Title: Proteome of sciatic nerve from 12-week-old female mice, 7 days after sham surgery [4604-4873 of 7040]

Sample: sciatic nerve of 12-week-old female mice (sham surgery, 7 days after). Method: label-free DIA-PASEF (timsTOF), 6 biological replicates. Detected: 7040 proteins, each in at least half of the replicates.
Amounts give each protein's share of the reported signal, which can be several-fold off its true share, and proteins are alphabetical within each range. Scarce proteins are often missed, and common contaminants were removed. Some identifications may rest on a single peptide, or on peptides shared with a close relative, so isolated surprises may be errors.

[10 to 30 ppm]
Aaas, Aladin [P58742]
Abca5, Cholesterol transporter ABCA5 [Q8K448]
Abcb8, Mitochondrial potassium channel ATP-binding subunit [Q9CXJ4]
Acsf3, Malonate--CoA ligase ACSF3, mitochondrial [Q3URE1]
Actn3, Alpha-actinin-3 [O88990]
Adgre1, Adhesion G protein-coupled receptor E1 [Q61549]
Adnp, Activity-dependent neuroprotector homeobox protein [Q9Z103]
Agfg2, Arf-GAP domain and FG repeat-containing protein 2 [Q80WC7]
Akap9, A-kinase anchor protein 9 [Q70FJ1]
Aldh1a7, Aldehyde dehydrogenase, cytosolic 1 [O35945]
Alg1, Chitobiosyldiphosphodolichol beta-mannosyltransferase [Q921Q3]
Ampd1, AMP deaminase 1 [Q3V1D3]
Ankib1, Ankyrin repeat and IBR domain-containing protein 1 [Q6ZPS6]
Ankle2, Ankyrin repeat and LEM domain-containing protein 2 [Q6P1H6]
Antxr1, Anthrax toxin receptor 1 [Q9CZ52]
Ap3m2, AP-3 complex subunit mu-2 [Q8R2R9]
Ap4m1, AP-4 complex subunit mu-1 [Q9JKC7]
Apaf1, Apoptotic protease-activating factor 1 [O88879]
Arf2, ADP-ribosylation factor 2 [Q8BSL7]
Arfrp1, ADP-ribosylation factor-related protein 1 [Q8BXL7]
Arhgap12, Rho GTPase-activating protein 12 [Q8C0D4]
Arhgap45, Rho GTPase-activating protein 45 [Q3TBD2]
Arhgap5, Rho GTPase-activating protein 5 [P97393]
Armt1, Damage-control phosphatase ARMT1 [A6H630]
Ascc2, Activating signal cointegrator 1 complex subunit 2 [Q91WR3]
Atl2, Atlastin-2 [Q6PA06]
Atxn3, Ataxin-3 [Q9CVD2]
Axl, Tyrosine-protein kinase receptor UFO [Q00993]
B4gat1, Beta-1,4-glucuronyltransferase 1 [Q8BWP8]
Babam2, BRISC and BRCA1-A complex member 2 [Q8K3W0]
Bcas2, Pre-mRNA-splicing factor SPF27 [Q9D287]
Bcas3, BCAS3 microtubule associated cell migration factor [Q8CCN5]
Bckdk, Branched-chain alpha-ketoacid dehydrogenase kinase [O55028]
Bcr, Breakpoint cluster region protein [Q6PAJ1]
Bloc1s4, Biogenesis of lysosome-related organelles complex 1 subunit 4 [Q8VED2]
Brap, BRCA1-associated protein [Q99MP8]
Camsap1, Calmodulin-regulated spectrin-associated protein 1 [A2AHC3]
Caskin1, Caskin-1 [Q6P9K8]
Cd2bp2, CD2 antigen cytoplasmic tail-binding protein 2 [Q9CWK3]
Cd99, CD99 antigen [Q8VCN6]
Cdk16/Cdk17, Cyclin-dependent kinase 16 [Q04735]
Celsr3, Cadherin EGF LAG seven-pass G-type receptor 3 [Q91ZI0]
Chpt1, Cholinephosphotransferase 1 [Q8C025]
Cnnm3, Metal transporter CNNM3 [Q32NY4]
Cnot3, CCR4-NOT transcription complex subunit 3 [Q8K0V4]
Cnot9, CCR4-NOT transcription complex subunit 9 [Q9JKY0]
Cog1, Conserved oligomeric Golgi complex subunit 1 [Q9Z160]
Col26a1, Collagen alpha-1(XXVI) chain [Q91VF6]
Cpsf3, Cleavage and polyadenylation specificity factor subunit 3 [Q9QXK7]
Cpsf4, Cleavage and polyadenylation specificity factor subunit 4 [Q8BQZ5]
Crppa, D-ribitol-5-phosphate cytidylyltransferase [Q5RJG7]
Csnk1g2, Casein kinase I isoform gamma-2 [Q8BVP5]
Cstf2, Cleavage stimulation factor subunit 2 [Q8BIQ5]
Ctu2, Cytoplasmic tRNA 2-thiolation protein 2 [Q3U308]
Cyp27a1, Sterol 26-hydroxylase, mitochondrial [Q9DBG1]
Cyp2d26, Cytochrome P450 2D26 [Q8CIM7]
Cyp2s1, Cytochrome P450 2S1 [Q9DBX6]
Cyth3, Cytohesin-3 [O08967]
Cyth4, Cytohesin-4 [Q80YW0]
D17h6s53e, Uncharacterized protein C6orf47 homolog [Q9Z1R4]
Dap3, Small ribosomal subunit protein mS29 [Q9ER88]
Ddhd1, Phospholipase DDHD1 [Q80YA3]
Dennd6a, Protein DENND6A [Q8BH65]
Dgkh, Diacylglycerol kinase eta [D3YXJ0]
Dhx30, ATP-dependent RNA helicase DHX30 [Q99PU8]
Dnaaf5, Dynein axonemal assembly factor 5 [B9EJR8]
Dtnb, Dystrobrevin beta [O70585]
Edil3, EGF-like repeat and discoidin I-like domain-containing protein 3 [O35474]
Efr3b, Protein EFR3 homolog B [Q6ZQ18]
Ei24, Etoposide-induced protein 2.4 [Q61070]
Endog, Endonuclease G, mitochondrial [O08600]
Ensa, Alpha-endosulfine [P60840]
Epn3, Epsin-3 [Q91W69]
Exosc10, Exosome complex component 10 [P56960]
Fahd1, Oxaloacetate tautomerase FAHD1, mitochondrial [Q8R0F8]
Fbxw8, F-box/WD repeat-containing protein 8 [Q8BIA4]
Fggy, FGGY carbohydrate kinase domain-containing protein [A2AJL3]
Fhit, Bis(5'-adenosyl)-triphosphatase [O89106]
Fkbp14, Peptidyl-prolyl cis-trans isomerase FKBP14 [P59024]
Flad1, FAD synthase [Q8R123]
Frmd4a, FERM domain-containing protein 4A [Q8BIE6]
Fry, Protein furry homolog [E9Q8I9]
Gab2, GRB2-associated-binding protein 2 [Q9Z1S8]
Gas1, Growth arrest-specific protein 1 [Q01721]
Gas2, Growth arrest-specific protein 2 [P11862]
Gatad2a, Transcriptional repressor p66 alpha [Q8CHY6]
Gbp5, Guanylate-binding protein 5 [Q8CFB4]
Gng2, Guanine nucleotide-binding protein G(I)/G(S)/G(O) subunit gamma-2 [P63213]
Gng3, Guanine nucleotide-binding protein G(I)/G(S)/G(O) subunit gamma-3 [P63216]
Golga4, Golgin subfamily A member 4 [Q91VW5]
Gpkow, G-patch domain and KOW motifs-containing protein [Q56A08]
Gtf2a2, Transcription initiation factor IIA subunit 2 [Q80ZM7]
Hacl1, 2-hydroxyacyl-CoA lyase 1 [Q9QXE0]
Hccs, Holocytochrome c-type synthase [P53702]
Hcn1/Hcn2/Hcn4, Potassium/sodium hyperpolarization-activated cyclic nucleotide-gated channel 1 [O88704]
Hddc2, 5'-deoxynucleotidase HDDC2 [Q3SXD3]
Hdhd3, Haloacid dehalogenase-like hydrolase domain-containing protein 3 [Q9CYW4]
Heatr5a, HEAT repeat-containing protein 5A [Q5PRF0]
Hsd11b1, 11-beta-hydroxysteroid dehydrogenase 1 [P50172]
Htra3, Serine protease HTRA3 [Q9D236]
Igkv9-120, Immunoglobulin kappa chain variable 9-120 [P01639]
Iglon5, IgLON family member 5 [Q8HW98]
Ipo11, Importin-11 [Q8K2V6]
Irak4, Interleukin-1 receptor-associated kinase 4 [Q8R4K2]
Iscu, Iron-sulfur cluster assembly enzyme ISCU [Q9D7P6]
Jcad, Junctional cadherin 5-associated protein [Q5DTX6]
Jmy, Junction-mediating and -regulatory protein [Q9QXM1]
Katnb1, Katanin p80 WD40 repeat-containing subunit B1 [Q8BG40]
Lilrb4a, Leukocyte immunoglobulin-like receptor subfamily B member 4A [Q64281]
Loxl3, Lysyl oxidase homolog 3 [Q9Z175]
Lpgat1, Acyl-CoA:lysophosphatidylglycerol acyltransferase 1 [Q91YX5]
Lrch4, Leucine-rich repeat and calponin homology domain-containing protein 4 [Q921G6]
Lrrc75a, Leucine-rich repeat-containing protein 75A [Q7TSF4]
Lsm1, U6 snRNA-associated Sm-like protein LSm1 [Q8VC85]
Lysmd2, LysM and putative peptidoglycan-binding domain-containing protein 2 [Q9D7V2]
Mad2l1bp, MAD2L1-binding protein [Q9DCX1]
Maip1, m-AAA protease-interacting protein 1, mitochondrial [Q8BHE8]
Man1a2, Mannosyl-oligosaccharide 1,2-alpha-mannosidase IB [P39098]
Man1b1, Endoplasmic reticulum mannosyl-oligosaccharide 1,2-alpha-mannosidase [A2AJ15]
Mark3, MAP/microtubule affinity-regulating kinase 3 [Q03141]
Marveld1, MARVEL domain-containing protein 1 [Q7TQJ1]
Mast1/Mast2, Microtubule-associated serine/threonine-protein kinase 1 [Q9R1L5]
Med24, Mediator of RNA polymerase II transcription subunit 24 [Q99K74]
Mettl13, eEF1A lysine and N-terminal methyltransferase [Q91YR5]
Mill2, MHC class I-like protein MILL2 [Q8HWE5]
Mkrn2, E3 ubiquitin-protein ligase makorin-2 [Q9ERV1]
Mmrn2, Multimerin-2 [A6H6E2]
Mocs2
Mrpl14, Large ribosomal subunit protein uL14m [Q9D1I6]
Mrpl2, Large ribosomal subunit protein uL2m [Q9D773]
Mrpl39, Large ribosomal subunit protein mL39 [Q9JKF7]
Mrps15, Small ribosomal subunit protein uS15m [Q9DC71]
Mrps23, Small ribosomal subunit protein mS23 [Q8VE22]
Mrps31, Small ribosomal subunit protein mS31 [Q61733]
Mrs2, Magnesium transporter MRS2 homolog, mitochondrial [Q5NCE8]
Mrtfb, Myocardin-related transcription factor B [P59759]
Msi2, RNA-binding protein Musashi homolog 2 [Q920Q6]
Msto1, Protein misato homolog 1 [Q2YDW2]
Mtmr3, Phosphatidylinositol-3,5-bisphosphate 3-phosphatase MTMR3 [Q8K296]
Mtss1, Protein MTSS 1 [Q8R1S4]
Mug2, Murinoglobulin-2 [P28666]
Ndufaf6, NADH dehydrogenase (ubiquinone) complex I, assembly factor 6 [A2AIL4]
Nemf, Ribosome quality control complex subunit NEMF [Q8CCP0]
Ngp, Neutrophilic granule protein [O08692]
Nol9, Polynucleotide 5'-hydroxyl-kinase NOL9 [Q3TZX8]
Nup188, Nucleoporin NUP188 [Q6ZQH8]
Nup37, Nucleoporin Nup37 [Q9CWU9]
Nup43, Nucleoporin Nup43 [P59235]
Nup62, Nuclear pore glycoprotein p62 [Q63850]
Olfml2b, Olfactomedin-like protein 2B [Q3V1G4]
Osbpl6, Oxysterol-binding protein-related protein 6 [Q8BXR9]
Paf1, RNA polymerase II-associated factor 1 homolog [Q8K2T8]
Pank4, 4'-phosphopantetheine phosphatase [Q80YV4]
Paqr4, Progestin and adipoQ receptor family member 4 [Q9JJE4]
Paqr6, Membrane progestin receptor delta [Q6TCG5]
Parn, Poly(A)-specific ribonuclease PARN [Q8VDG3]
Parp14, Protein mono-ADP-ribosyltransferase PARP14 [Q2EMV9]
Pdlim2, PDZ and LIM domain protein 2 [Q8R1G6]
Pdzd11, PDZ domain-containing protein 11 [Q9CZG9]
Pdzd8, PDZ domain-containing protein 8 [B9EJ80]
Pecr, Peroxisomal trans-2-enoyl-CoA reductase [Q99MZ7]
Pfdn5, Prefoldin subunit 5 [Q9WU28]
Pfdn6, Prefoldin subunit 6 [Q03958]
Pgap1, GPI inositol-deacylase [Q3UUQ7]
Phf11, PHD finger protein 11 [A6H5X4]
Pi4kb, Phosphatidylinositol 4-kinase beta [Q8BKC8]
Plekhd1, Pleckstrin homology domain-containing family D member 1 [B2RPU2]
Plekhm2, Pleckstrin homology domain-containing family M member 2 [Q80TQ5]
Plxdc1, Plexin domain-containing protein 1 [Q91ZV7]
Pnpla7, Patatin-like phospholipase domain-containing protein 7 [A2AJ88]
Pold1, DNA polymerase delta catalytic subunit [P52431]
Ppef1, Serine/threonine-protein phosphatase with EF-hands 1 [O35655]
Ppfia3, Liprin-alpha-3 [P60469]
Ppp1r11, E3 ubiquitin-protein ligase PPP1R11 [Q8K1L5]
Ppp2cb, Serine/threonine-protein phosphatase 2A catalytic subunit beta isoform [P62715]
Pqbp1, Polyglutamine-binding protein 1 [Q91VJ5]
Prkce, Protein kinase C epsilon type [P16054]
Prmt3, Protein arginine N-methyltransferase 3 [Q922H1]
Proc, Vitamin K-dependent protein C [P33587]
Prpf4b
Psmd10, 26S proteasome non-ATPase regulatory subunit 10 [Q9Z2X2]
Ptbp2, Polypyrimidine tract-binding protein 2 [Q91Z31]
Ptprd/Ptprf/Ptprs, Receptor-type tyrosine-protein phosphatase delta [Q64487]
Pum1, Pumilio homolog 1 [Q80U78]
Rab28, Ras-related protein Rab-28 [Q99KL7]
Rab39b, Ras-related protein Rab-39B [Q8BHC1]
Rabepk, Rab9 effector protein with kelch motifs [Q8VCH5]
Rac3, Ras-related C3 botulinum toxin substrate 3 [P60764]
Rad50, DNA repair protein RAD50 [P70388]
Radil, Ras-associating and dilute domain-containing protein [Q69Z89]
Ralgapa1, Ral GTPase-activating protein subunit alpha-1 [Q6GYP7]
Rap1gap2, Rap1 GTPase-activating protein 2 [Q5SVL6]
Rasa2, Ras GTPase-activating protein 2 [P58069]
Rbm10
Rcan1, Calcipressin-1 [Q9JHG6]
Rel/Rela, Proto-oncogene c-Rel [P15307]
Retn, Resistin [Q99P87]
Rfc5, Replication factor C subunit 5 [Q9D0F6]
Rgs6/Rgs7, Regulator of G-protein signaling 6 [Q9Z2H2]
Rhbdf1, Inactive rhomboid protein 1 [Q6PIX5]
Rmc1, Regulator of MON1-CCZ1 complex [Q8VC42]
Rnf25, E3 ubiquitin-protein ligase RNF25 [Q9QZR0]
Rpap3, RNA polymerase II-associated protein 3 [Q9D706]
Rpe, Ribulose-phosphate 3-epimerase [Q8VEE0]
Rps6ka2, Ribosomal protein S6 kinase alpha-2 [Q9WUT3]
Rps6kb1, Ribosomal protein S6 kinase beta-1 [Q8BSK8]
Rptor, Regulatory-associated protein of mTOR [Q8K4Q0]
Rtf1, RNA polymerase-associated protein RTF1 homolog [A2AQ19]
Rwdd4, RWD domain-containing protein 4 [Q9CPR1]
Samsn1/Sash1, SAM domain-containing protein SAMSN-1 [P57725]
Sat2, Thialysine N-epsilon-acetyltransferase [Q6P8J2]
Scara3, Scavenger receptor class A member 3 [Q8C850]
Scly, Selenocysteine lyase [Q9JLI6]
Scyl2, SCY1-like protein 2 [Q8CFE4]
Sfxn2, Sideroflexin-2 [Q925N2]
Sgpp1, Sphingosine-1-phosphate phosphatase 1 [Q9JI99]
Sil1, Nucleotide exchange factor SIL1 [Q9EPK6]
Skt, Sickle tail protein [A2AQ25]
Slc41a3, Solute carrier family 41 member 3 [Q921R8]
Smg8, Nonsense-mediated mRNA decay factor SMG8 [Q8VE18]
Smpd3, Sphingomyelin phosphodiesterase 3 [Q9JJY3]
Smpd4, Sphingomyelin phosphodiesterase 4 [Q6ZPR5]
Sms, Spermine synthase [P97355]
Snx30, Sorting nexin-30 [Q8CE50]
Snx32/Snx6, Sorting nexin-32 [Q80ZJ7]
Sp110, Sp110 nuclear body protein [Q8BVK9]
Spacdr
Sparcl1, SPARC-like protein 1 [P70663]
Spryd4, SPRY domain-containing protein 4 [Q91WK1]
Srpx, Sushi-repeat-containing protein SRPX [Q9R0M3]
Srpx2, Sushi repeat-containing protein SRPX2 [Q8R054]
Stx17, Syntaxin-17 [Q9D0I4]
Synpo2, Synaptopodin-2 [Q91YE8]
Syt2, Synaptotagmin-2 [P46097]
Tacc2, Transforming acidic coiled-coil-containing protein 2 [Q9JJG0]
Tbc1d10a, TBC1 domain family member 10A [P58802]
Tbc1d24, TBC1 domain family member 24 [Q3UUG6]
Tbc1d8b, TBC1 domain family member 8B [A3KGB4]
Tbck, TBC domain-containing protein kinase-like protein [Q8BM85]
Tbrg4, FAST kinase domain-containing protein 4 [Q91YM4]
Tdrd3, Tudor domain-containing protein 3 [Q91W18]
Tex2, Testis-expressed protein 2 [Q6ZPJ0]
Thnsl1, Threonine synthase-like 1 [Q8BH55]
Thrsp, Thyroid hormone-inducible hepatic protein [Q62264]
Thyn1, Thymocyte nuclear protein 1 [Q91YJ3]
Timm9, Mitochondrial import inner membrane translocase subunit Tim9 [Q9WV98]
Tmem104, Transmembrane protein 104 [Q3TB48]
Tmem168, Transmembrane protein 168 [Q91VX9]
Tmem230, Transmembrane protein 230 [Q8CIB6]
Tmem41b, Transmembrane protein 41B [Q8K1A5]
Tmem63b, Mechanosensitive cation channel TMEM63B [Q3TWI9]
Tnfaip8l2, Tumor necrosis factor alpha-induced protein 8-like protein 2 [Q9D8Y7]
Tp53bp1, TP53-binding protein 1 [P70399]
Tpmt, Thiopurine S-methyltransferase [O55060]
Trappc13, Trafficking protein particle complex subunit 13 [Q3TIR1]
Trappc9, Trafficking protein particle complex subunit 9 [Q3U0M1]
Ttc39c, Tetratricopeptide repeat protein 39C [Q8VE09]
Tubgcp3, Gamma-tubulin complex component 3 [P58854]
Tusc3, Dolichyl-diphosphooligosaccharide--protein glycosyltransferase subunit TUSC3 [Q8BTV1]
Ubap2, Ubiquitin-associated protein 2 [Q91VX2]
Ubxn7, UBX domain-containing protein 7 [Q6P5G6]
Vamp4, Vesicle-associated membrane protein 4 [O70480]
Vkorc1, Vitamin K epoxide reductase complex subunit 1 [Q9CRC0]
Vps41, Vacuolar protein sorting-associated protein 41 homolog [Q5KU39]
Wdr18, WD repeat-containing protein 18 [Q4VBE8]
Wdr47, WD repeat-containing protein 47 [Q8CGF6]
Wwp2, NEDD4-like E3 ubiquitin-protein ligase WWP2 [Q9DBH0]
Xaf1, XIAP-associated factor 1 [Q5NBU8]
Xrcc5, X-ray repair cross-complementing protein 5 [P27641]
Xrcc6, X-ray repair cross-complementing protein 6 [P23475]